== spy (Spheroplast protein Y) in Citrobacter rodentium ==

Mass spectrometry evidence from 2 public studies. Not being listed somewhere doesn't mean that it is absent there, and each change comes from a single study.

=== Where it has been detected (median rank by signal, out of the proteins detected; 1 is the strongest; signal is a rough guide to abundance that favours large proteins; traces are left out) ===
- colon epithelium (Mus musculus with Citrobacter rodentium): no. 4400 of 6300 (1 study)

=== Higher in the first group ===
- wild-type C. rodentium-attached cells (6 dpi) vs uninfected, in EpCAM+ colonic epithelial cells sorted from distal colon of C57BL/6 mice: 37-fold (n=3)
- CRM12 C. rodentium-attached cells (6 dpi) vs uninfected, in EpCAM+ colonic epithelial cells sorted from distal colon of C57BL/6 mice: 10-fold (n=3)
- C. rodentium-attached vs non-attached cells, wild-type infection at 6 dpi, in EpCAM+ colonic epithelial cells sorted from distal colon of C57BL/6 mice: 14-fold (n=3)
- C. rodentium-attached vs non-attached cells, CRM12 infection at 6 dpi, in EpCAM+ colonic epithelial cells sorted from distal colon of C57BL/6 mice: 3.4-fold (n=3)